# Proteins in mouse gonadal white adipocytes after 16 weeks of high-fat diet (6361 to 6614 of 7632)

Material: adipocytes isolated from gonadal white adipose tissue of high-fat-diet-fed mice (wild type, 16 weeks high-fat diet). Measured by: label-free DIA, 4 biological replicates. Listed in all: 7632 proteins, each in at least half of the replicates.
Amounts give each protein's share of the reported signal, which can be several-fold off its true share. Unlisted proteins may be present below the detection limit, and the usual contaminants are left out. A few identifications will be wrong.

Kcnk10 (Potassium channel subfamily K member 10) — 4.9 ppm
Nemp1 (Nuclear envelope integral membrane protein 1) — 4.9 ppm
Mkrn2 (E3 ubiquitin-protein ligase makorin-2) — 4.9 ppm
Dennd2a (DENN domain-containing protein 2A) — 4.9 ppm
Ppip5k1 (Inositol hexakisphosphate and diphosphoinositol-pentakisphosphate kinase 1) — 4.9 ppm
Nol10 (Nucleolar protein 10) — 4.9 ppm
Fam89b (Leucine repeat adapter protein 25) — 4.9 ppm
Ap4e1 (AP-4 complex subunit epsilon-1) — 4.9 ppm
Pex26 (Peroxisome assembly protein 26) — 4.9 ppm
Slc2a6 (Solute carrier family 2, facilitated glucose transporter member 6) — 4.9 ppm
Tssc4 (U5 small nuclear ribonucleoprotein TSSC4) — 4.9 ppm
Fam151b (Protein FAM151B) — 4.9 ppm
Gsta4 (Glutathione S-transferase A4) — 4.9 ppm
Tmem223 (Transmembrane protein 223) — 4.9 ppm, detected in 3 of 4
Prim1 (DNA primase small subunit) — 4.9 ppm
Ints6 (Integrator complex subunit 6) — 4.9 ppm
Rilp (Rab-interacting lysosomal protein) — 4.9 ppm
Ppp1r12b (Protein phosphatase 1 regulatory subunit 12B) — 4.9 ppm
Als2 (Alsin) — 4.8 ppm
Q9CWB7 (Glutaredoxin-like protein C5orf63 homolog) — 4.8 ppm
Nsun6 (tRNA (cytosine(72)-C(5))-methyltransferase NSUN6) — 4.8 ppm
Dennd5a (DENN domain-containing protein 5A) — 4.8 ppm
Tnfsf12 (Tumor necrosis factor ligand superfamily member 12) — 4.8 ppm
Nop10 (H/ACA ribonucleoprotein complex subunit 3) — 4.8 ppm
Dcaf6 (DDB1- and CUL4-associated factor 6) — 4.8 ppm, detected in 3 of 4
Leng8 (Leukocyte receptor cluster member 8 homolog) — 4.8 ppm
Frmd4a (FERM domain-containing protein 4A) — 4.8 ppm
Mgat3 (Beta-1,4-mannosyl-glycoprotein 4-beta-N-acetylglucosaminyltransferase) — 4.8 ppm
Rell1 (RELT-like protein 1) — 4.8 ppm
Srr (Serine racemase) — 4.8 ppm
Mthfd2l (Bifunctional methylenetetrahydrofolate dehydrogenase/cyclohydrolase 2, mitochondrial) — 4.8 ppm
Tbl1x (F-box-like/WD repeat-containing protein TBL1X) — 4.8 ppm
Zdhhc17 (Palmitoyltransferase ZDHHC17) — 4.8 ppm
Plxdc1 (Plexin domain-containing protein 1) — 4.8 ppm
Fer1l6 — 4.8 ppm, detected in 3 of 4
Atg13 (Autophagy-related protein 13) — 4.8 ppm
Slc5a6 (Sodium-dependent multivitamin transporter) — 4.8 ppm, detected in 3 of 4
Snx10 (Sorting nexin-10) — 4.8 ppm
Uri1 (Unconventional prefoldin RPB5 interactor) — 4.8 ppm
Spn (Leukosialin) — 4.8 ppm
Sfr1 (Swi5-dependent recombination DNA repair protein 1 homolog) — 4.8 ppm
Ap5m1 (AP-5 complex subunit mu-1) — 4.8 ppm
Traf6 (TNF receptor-associated factor 6) — 4.8 ppm
Adat3 (Probable inactive tRNA-specific adenosine deaminase-like protein 3) — 4.8 ppm
Kat7 (Histone acetyltransferase KAT7) — 4.8 ppm
Nde1 (Nuclear distribution protein nudE homolog 1) — 4.8 ppm
Urb2 (URB2 ribosome biogenesis 2 homolog (S. cerevisiae)) — 4.7 ppm
Rfc1 (Replication factor C subunit 1) — 4.7 ppm
Rabgap1l (Rab GTPase-activating protein 1-like) — 4.7 ppm
F5 (Coagulation factor V) — 4.7 ppm
Tmsb15b1 (Thymosin beta) — 4.7 ppm, detected in 3 of 4
Ireb2 (Iron-responsive element-binding protein 2) — 4.7 ppm
Ak4 (Adenylate kinase 4, mitochondrial) — 4.7 ppm
Gxylt1 (Glucoside xylosyltransferase 1) — 4.7 ppm
Wbp4 (WW domain-binding protein 4) — 4.7 ppm
Bud23 (18S rRNA (guanine-N(7))-methyltransferase) — 4.7 ppm
Map3k2 (Mitogen-activated protein kinase kinase kinase 2) — 4.7 ppm
Usp3 (Ubiquitin carboxyl-terminal hydrolase 3) — 4.7 ppm
S100a8 (Protein S100-A8) — 4.7 ppm
Fam118b (Protein FAM118B) — 4.7 ppm
Sap130 (Histone deacetylase complex subunit SAP130) — 4.7 ppm
Osbpl3 (Oxysterol-binding protein-related protein 3) — 4.7 ppm
Sik3 (Serine/threonine-protein kinase SIK3) — 4.7 ppm
Txnl4a (Thioredoxin-like protein 4A) — 4.7 ppm
Runx1 (Runt-related transcription factor 1) — 4.7 ppm
Atp6v1b1 (V-type proton ATPase subunit B, kidney isoform) — 4.7 ppm
Rassf1 (Ras association domain-containing protein 1) — 4.7 ppm
Tlk1 (Serine/threonine-protein kinase tousled-like 1) — 4.7 ppm
Zc3hav1 — 4.7 ppm
Rbks (Ribokinase) — 4.7 ppm
Ccdc69 (Coiled-coil domain-containing protein 69) — 4.7 ppm
Helb (DNA helicase B) — 4.7 ppm
Kiaa0319l (Dyslexia-associated protein KIAA0319-like protein) — 4.7 ppm
Or2w4 (Olfactory receptor) — 4.7 ppm, detected in 3 of 4
Colec12 (Collectin-12) — 4.6 ppm
Itgb4 (Integrin beta-4) — 4.6 ppm
Arhgef11 (Rho guanine nucleotide exchange factor 11) — 4.6 ppm
Nsd2 (Histone-lysine N-methyltransferase NSD2) — 4.6 ppm, detected in 3 of 4
Wdr3 (WD repeat-containing protein 3) — 4.6 ppm
Nectin1 (Nectin-1) — 4.6 ppm
Manea (Glycoprotein endo-alpha-1,2-mannosidase) — 4.6 ppm
Serpine2 (Glia-derived nexin) — 4.6 ppm
Rbm4 (RNA-binding protein 4) — 4.6 ppm
Unk (RING finger protein unkempt homolog) — 4.6 ppm
Adgrl2 (Adhesion G protein-coupled receptor L2) — 4.6 ppm
Dcaf11 (DDB1- and CUL4-associated factor 11) — 4.6 ppm
Rnf135 (E3 ubiquitin-protein ligase RNF135) — 4.6 ppm
Rab11fip1 (Rab11 family-interacting protein 1) — 4.6 ppm
Suds3 (Sin3 histone deacetylase corepressor complex component SDS3) — 4.6 ppm, detected in 3 of 4
Ythdc2 (3'-5' RNA helicase YTHDC2) — 4.6 ppm
Aldoc (Fructose-bisphosphate aldolase C) — 4.6 ppm
Itgal (Integrin alpha-L) — 4.6 ppm
Gm17555 — 4.6 ppm
Samd4b (Protein Smaug homolog 2) — 4.6 ppm
Tnip3 (TNFAIP3 interacting protein 3) — 4.6 ppm
Utp4 (U3 small nucleolar RNA-associated protein 4 homolog) — 4.6 ppm
Inafm2 (InaF motif containing 2) — 4.6 ppm
Cfap418 (Cilia- and flagella-associated protein 418) — 4.6 ppm
Pcnx3 (Pecanex-like protein 3) — 4.6 ppm
Arhgap35 (Rho GTPase-activating protein 35) — 4.6 ppm
Zfp26 (Zinc finger protein 26) — 4.6 ppm, detected in 3 of 4
Galnt12 (Polypeptide N-acetylgalactosaminyltransferase 12) — 4.6 ppm
Ltbp4 (Latent-transforming growth factor beta-binding protein 4) — 4.6 ppm
Padi2 (Protein-arginine deiminase type-2) — 4.6 ppm
Med9 (Mediator of RNA polymerase II transcription subunit 9) — 4.6 ppm
Col2a1 (Collagen alpha-1(II) chain) — 4.6 ppm
Xkr5 (XK-related protein 5) — 4.6 ppm
Cactin (Splicing factor Cactin) — 4.6 ppm
Pde4d (3',5'-cyclic-AMP phosphodiesterase 4D) — 4.5 ppm
Csf2 (Granulocyte-macrophage colony-stimulating factor) — 4.5 ppm, detected in 3 of 4
Cdkn2aipnl (CDKN2AIP N-terminal-like protein) — 4.5 ppm
Ctdspl2 (CTD small phosphatase-like protein 2) — 4.5 ppm
Itgb3 (Integrin beta-3) — 4.5 ppm
Azgp1 (Zinc-alpha-2-glycoprotein) — 4.5 ppm
Ifit2 (Interferon-induced protein with tetratricopeptide repeats 2) — 4.5 ppm
Nfrkb (Nuclear factor related to kappa-B-binding protein) — 4.5 ppm
Golga1 (Golgin subfamily A member 1) — 4.5 ppm
Tmco3 (Transmembrane and coiled-coil domains 3) — 4.5 ppm, detected in 3 of 4
Rsrc1 (Serine/Arginine-related protein 53) — 4.5 ppm
Smim12 (Small integral membrane protein 12) — 4.5 ppm, detected in 3 of 4
Xxylt1 (Xyloside xylosyltransferase 1) — 4.5 ppm
Lrrc41 (Leucine-rich repeat-containing protein 41) — 4.5 ppm
Chd2 (Chromodomain-helicase-DNA-binding protein 2) — 4.5 ppm
2310022A10Rik (Uncharacterized protein C19orf47 homolog) — 4.5 ppm
Borcs7 (BLOC-1-related complex subunit 7) — 4.5 ppm
Ttc5 (Tetratricopeptide repeat protein 5) — 4.5 ppm
Tcp11l1 (T-complex protein 11-like protein 1) — 4.5 ppm
Mfap3 (Microfibril-associated glycoprotein 3) — 4.5 ppm
Gpalpp1 (GPALPP motifs-containing protein 1) — 4.5 ppm
Dvl2 (Segment polarity protein dishevelled homolog DVL-2) — 4.5 ppm
Scrn1 (Secernin-1) — 4.5 ppm
Myl6b (Myosin light chain 6B) — 4.5 ppm
Tgfbr1 (TGF-beta receptor type-1) — 4.5 ppm
Abhd12b (Abhydrolase domain containing 12B) — 4.5 ppm
Gprc5b (G-protein coupled receptor family C group 5 member B) — 4.5 ppm
Bpifa3 (BPI fold-containing family A member 3) — 4.5 ppm, detected in 3 of 4
Map2k5 (Dual specificity mitogen-activated protein kinase kinase 5) — 4.5 ppm
Tmem59 (Transmembrane protein 59) — 4.5 ppm
Csf2rb2 (Interleukin-3 receptor class 2 subunit beta) — 4.4 ppm
Lyst (Lysosomal-trafficking regulator) — 4.4 ppm
Rspry1 (RING finger and SPRY domain-containing protein 1) — 4.4 ppm
Alkbh7 (Alpha-ketoglutarate-dependent dioxygenase alkB homolog 7, mitochondrial) — 4.4 ppm
Chek2 (Serine/threonine-protein kinase Chk2) — 4.4 ppm
Pabir1 (P2R1A-PPP2R2A-interacting phosphatase regulator 1) — 4.4 ppm
Ccnl1 (Cyclin-L1) — 4.4 ppm
Ankrd27 (Ankyrin repeat domain-containing protein 27) — 4.4 ppm
Prag1 (Inactive tyrosine-protein kinase PRAG1) — 4.4 ppm
Fnbp4 (Formin-binding protein 4) — 4.4 ppm
Cdc27 (Cell division cycle protein 27 homolog) — 4.4 ppm
Rgs1 (Regulator of G-protein signaling 1) — 4.4 ppm
Scn1b (Sodium channel regulatory subunit beta-1) — 4.4 ppm
Sox9 (Transcription factor SOX-9) — 4.4 ppm, detected in 3 of 4
Slc12a2 (Solute carrier family 12 member 2) — 4.4 ppm
Zfx (Zinc finger X-chromosomal protein) — 4.4 ppm
Arhgap26 (Rho GTPase-activating protein 26) — 4.4 ppm
Mthfr (Methylenetetrahydrofolate reductase (NADPH)) — 4.4 ppm
Camsap2 (Calmodulin-regulated spectrin-associated protein 2) — 4.4 ppm
Maz (Myc-associated zinc finger protein) — 4.4 ppm
Tpi1 (Triosephosphate isomerase) — 4.4 ppm
Mterf2 (Transcription termination factor 2, mitochondrial) — 4.4 ppm
Ascc1 (Activating signal cointegrator 1 complex subunit 1) — 4.4 ppm
Rassf8 (Ras association domain-containing protein 8) — 4.3 ppm
Rgl3 (Ral guanine nucleotide dissociation stimulator-like 3) — 4.3 ppm
Phf3 (PHD finger protein 3) — 4.3 ppm
Mdc1 (Mediator of DNA damage checkpoint protein 1) — 4.3 ppm
Lipo3 (Lipase) — 4.3 ppm
Enpp2 (Autotaxin) — 4.3 ppm
Myl10 (Myosin, light chain 10, regulatory) — 4.3 ppm
Eif2ak3 (Eukaryotic translation initiation factor 2-alpha kinase 3) — 4.3 ppm, detected in 3 of 4
Filip1l (Filamin A-interacting protein 1-like) — 4.3 ppm
Atp13a3 (Polyamine-transporting ATPase 13A3) — 4.3 ppm
Tle4 (Transducin-like enhancer protein 4) — 4.3 ppm, detected in 3 of 4
Hspb7 (Heat shock protein beta-7) — 4.3 ppm
Smim26 (Gene model 561, (NCBI)) — 4.3 ppm
Flvcr1 (Choline/ethanolamine transporter FLVCR1) — 4.3 ppm
Mapkbp1 (Mitogen-activated protein kinase-binding protein 1) — 4.3 ppm
Lrsam1 (E3 ubiquitin-protein ligase LRSAM1) — 4.3 ppm
Nek1 (Serine/threonine-protein kinase Nek1) — 4.3 ppm
Polr1b (DNA-directed RNA polymerase I subunit RPA2) — 4.3 ppm
Rpp40 (Ribonuclease P protein subunit p40) — 4.3 ppm
Clcn3 (H(+)/Cl(-) exchange transporter 3) — 4.3 ppm
Rpusd4 (Pseudouridylate synthase RPUSD4, mitochondrial) — 4.3 ppm
Fabp3 (Fatty acid-binding protein, heart) — 4.3 ppm
Myl4 (Myosin light chain 4) — 4.3 ppm
Traf2 (TNF receptor-associated factor 2) — 4.3 ppm
Rcc1l (RCC1-like G exchanging factor-like protein) — 4.3 ppm, detected in 3 of 4
Hoga1 (4-hydroxy-2-oxoglutarate aldolase, mitochondrial) — 4.3 ppm
Slc25a42 (Mitochondrial coenzyme A transporter SLC25A42) — 4.3 ppm
Kif16b (Kinesin-like protein KIF16B) — 4.3 ppm
Slc43a1 (Large neutral amino acids transporter small subunit 3) — 4.3 ppm
Rrm2b (Ribonucleoside-diphosphate reductase subunit M2 B) — 4.3 ppm
Plpp6 (Polyisoprenoid diphosphate/phosphate phosphohydrolase PLPP6) — 4.3 ppm
Hyal2 (Hyaluronidase-2) — 4.3 ppm
Znf219 (Zinc finger protein 219) — 4.3 ppm
Rasal2 (RAS protein activator like 2) — 4.3 ppm
Katnb1 (Katanin p80 WD40 repeat-containing subunit B1) — 4.3 ppm
Med8 (Mediator of RNA polymerase II transcription subunit 8) — 4.3 ppm
Wdr75 (WD repeat-containing protein 75) — 4.3 ppm
Pgap2 (Acyltransferase PGAP2) — 4.3 ppm, detected in 3 of 4
Dtd1 (D-aminoacyl-tRNA deacylase 1) — 4.2 ppm
Riox1 (Ribosomal oxygenase 1) — 4.2 ppm
Pcnt (Pericentrin) — 4.2 ppm
Ngdn (Neuroguidin) — 4.2 ppm, detected in 3 of 4
Cd248 (Endosialin) — 4.2 ppm, detected in 3 of 4
Klhl42 (Kelch-like protein 42) — 4.2 ppm
Mrps11 (Small ribosomal subunit protein uS11m) — 4.2 ppm
Mier1 (Mesoderm induction early response protein 1) — 4.2 ppm
Ncaph (Condensin complex subunit 2) — 4.2 ppm
Dph7 (Diphthine methyltransferase) — 4.2 ppm
Rnase4 (Ribonuclease 4) — 4.2 ppm
Mtfp1 (Mitochondrial fission process protein 1) — 4.2 ppm, detected in 3 of 4
Ctdnep1 (CTD nuclear envelope phosphatase 1) — 4.2 ppm
Prmt3 (Protein arginine N-methyltransferase 3) — 4.2 ppm
Krt8 (Keratin, type II cytoskeletal 8) — 4.2 ppm
Ugt3a2 (UDP-glucuronosyltransferase 3A2) — 4.2 ppm
Mtmr4 (Phosphatidylinositol-3,5-bisphosphate 3-phosphatase MTMR4) — 4.2 ppm
Haus8 (HAUS augmin-like complex subunit 8) — 4.2 ppm
Padi4 (Protein-arginine deiminase type-4) — 4.2 ppm
Gatc (Glutamyl-tRNA(Gln) amidotransferase subunit C, mitochondrial) — 4.2 ppm
Q8C708 (Transmembrane protein C16orf54 homolog) — 4.2 ppm
Tlr4 (Toll-like receptor 4) — 4.2 ppm
Rnaseh1 (Ribonuclease H1) — 4.2 ppm, detected in 3 of 4
Frmd4b (FERM domain-containing protein 4B) — 4.2 ppm
Nbn (Nibrin) — 4.2 ppm
Steep1 (STING ER exit protein) — 4.2 ppm
Trpc4 (Short transient receptor potential channel 4) — 4.2 ppm
Cnep1r1 (Nuclear envelope phosphatase-regulatory subunit 1) — 4.1 ppm
Ext2 (Exostosin-2) — 4.1 ppm
Gask1b (Golgi-associated kinase 1B) — 4.1 ppm
Mbd1 (Methyl-CpG-binding domain protein 1) — 4.1 ppm
Ccndbp1 (Cyclin-D1-binding protein 1) — 4.1 ppm
Taf6 (Transcription initiation factor TFIID subunit 6) — 4.1 ppm
Gigyf1 (GRB10-interacting GYF protein 1) — 4.1 ppm
Ip6k1 (Inositol hexakisphosphate kinase 1) — 4.1 ppm
Tlr2 (Toll-like receptor 2) — 4.1 ppm
Nhsl2 (NHS-like protein 2) — 4.1 ppm
Dnajc21 (DnaJ homolog subfamily C member 21) — 4.1 ppm
Ighv6-3 (Immunoglobulin heavy variable 6-3) — 4.1 ppm, detected in 3 of 4
Pogz (Pogo transposable element with ZNF domain) — 4.1 ppm, detected in 3 of 4
Baz1a (Bromodomain adjacent to zinc finger domain protein 1A) — 4.1 ppm
Kcnma1 (Calcium-activated potassium channel subunit alpha-1) — 4.1 ppm
Pdcd2l (Programmed cell death protein 2-like) — 4.1 ppm
Mettl3 (N(6)-adenosine-methyltransferase catalytic subunit METTL3) — 4.1 ppm
Ints11 (Integrator complex subunit 11) — 4.1 ppm
Sec61a2 (Protein transport protein Sec61 subunit alpha isoform 2) — 4.1 ppm
Ccr1 (C-C chemokine receptor type 1) — 4.1 ppm
Tafazzin (Tafazzin) — 4.1 ppm
Ints14 (Integrator complex subunit 14) — 4.1 ppm
Gpatch11 (G patch domain-containing protein 11) — 4.1 ppm
Clcn4 (H(+)/Cl(-) exchange transporter 4) — 4 ppm
Ddx31 (ATP-dependent DNA helicase DDX31) — 4 ppm
Znf592 (Zinc finger protein 592) — 4 ppm
Uxs1 (UDP-glucuronic acid decarboxylase 1) — 4 ppm
Pik3ca (Phosphatidylinositol 4,5-bisphosphate 3-kinase catalytic subunit alpha isoform) — 4 ppm